== Metabolite changes in mouse macrophages 4 h after engulfing heat-killed Listeria innocua, positive-ion LC-MS ==

Mouse bone marrow-derived macrophages were exposed to heat-killed Listeria innocua, a harmless Gram-positive relative of the pathogen Listeria monocytogenes. The bacteria had been grown on uniformly 13C-labelled glucose. Cells were washed free of non-ingested bacteria and extracted 4 hours later for comparison with untreated macrophages.

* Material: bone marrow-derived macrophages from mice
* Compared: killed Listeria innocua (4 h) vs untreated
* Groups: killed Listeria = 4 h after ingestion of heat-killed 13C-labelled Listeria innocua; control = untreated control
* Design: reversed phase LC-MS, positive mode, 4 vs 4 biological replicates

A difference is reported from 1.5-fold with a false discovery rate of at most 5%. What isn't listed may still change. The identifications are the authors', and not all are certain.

Of 55 compounds tested, 3 were higher and 2 lower in “killed Listeria” than in “control”.

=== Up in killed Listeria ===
CAR 3:0: 5.5x, 4/4 agree; gamma-Glutamylcysteine: 3.5x, 4/4 agree; CAR 5:0: 2x, 4/4 agree.

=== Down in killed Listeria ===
Guanidoacetic acid: 2.2x, 4/4 agree; CAR 18:0: 1.7x, 4/4 agree.

Few metabolites change. Propionylcarnitine (CAR 3:0) rises about 5.5-fold and gamma-glutamylcysteine, the precursor of glutathione, about 3.5-fold, while guanidoacetic acid falls.